## LOC_Os10g29620, non-specific serine/threonine protein kinase in Oryza sativa

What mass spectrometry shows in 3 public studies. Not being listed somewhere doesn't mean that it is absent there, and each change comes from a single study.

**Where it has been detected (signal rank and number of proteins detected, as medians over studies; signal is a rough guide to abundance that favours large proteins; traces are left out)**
* leaf (Oryza sativa with Magnaporthe oryzae) | rank 1100 of 2300 (1 study)
* shoot (Oryza sativa with Rhizoctonia solani) | rank 1800 of 4300 (1 study)
* shoot | rank 1800 of 4300 (1 study)
* leaf | rank 2300 of 4500 (2 studies, 1500 to 3100)

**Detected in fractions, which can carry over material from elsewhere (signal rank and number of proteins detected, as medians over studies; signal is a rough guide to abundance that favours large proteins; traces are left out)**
* shoot, extracellular vesicles (Oryza sativa with Rhizoctonia solani) | rank 340 of 3300 (1 study)
* shoot, extracellular vesicles | rank 570 of 3900 (1 study)